**PIK3CG, phosphatidylinositol-4,5-bisphosphate 3-kinase, Gallus gallus**

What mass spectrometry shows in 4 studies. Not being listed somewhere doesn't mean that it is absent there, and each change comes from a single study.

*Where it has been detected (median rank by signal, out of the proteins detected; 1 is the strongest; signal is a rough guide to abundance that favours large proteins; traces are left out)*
* liver  rank 1700 of 5300 (1 study)
* DT40 cells  rank 2600 of 5100 (2 studies, 2500 to 2700)
* bursa of Fabricius (Gallus gallus with Reticuloendotheliosis virus)  rank 2900 of 5600 (1 study)